PA5498 High-affinity zinc uptake system protein ZnuA, Pseudomonas aeruginosa

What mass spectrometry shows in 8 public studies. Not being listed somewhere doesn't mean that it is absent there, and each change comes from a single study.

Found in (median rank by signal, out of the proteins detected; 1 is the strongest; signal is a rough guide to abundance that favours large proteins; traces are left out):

  cultured cells [no. 1400 of 3000 (8 studies, middle half 1200 to 1700)]
  cultured cells (Pseudomonas aeruginosa with Pseudomonas phage phiKZ) [no. 1900 of 3300 (1 study)]

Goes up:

  hydrogen peroxide (2 h) vs untreated 2 h control, in Pseudomonas aeruginosa clinical isolate LESB58 grown in cation-adjusted Mueller-Hinton broth: 3.6× (n=4)

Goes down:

  aztreonam (4 h) vs untreated 4 h control, in Pseudomonas aeruginosa clinical isolate LESB58 grown in cation-adjusted Mueller-Hinton broth: 4.9× (n=4)
  carbenicillin (4 h) vs untreated 4 h control, in Pseudomonas aeruginosa clinical isolate LESB58 grown in cation-adjusted Mueller-Hinton broth: 4.3× (n=4)
  piperacillin (4 h) vs untreated 4 h control, in Pseudomonas aeruginosa clinical isolate LESB58 grown in cation-adjusted Mueller-Hinton broth: 7.6× (n=4)
  oxaborole-resistant mutant 5 vs wild type, in Pseudomonas aeruginosa cultured in LB medium to early stationary phase: 1.6× (n=4)
  oxaborole-resistant mutant 7 vs wild type, in Pseudomonas aeruginosa cultured in LB medium to early stationary phase: 1.6× (n=4)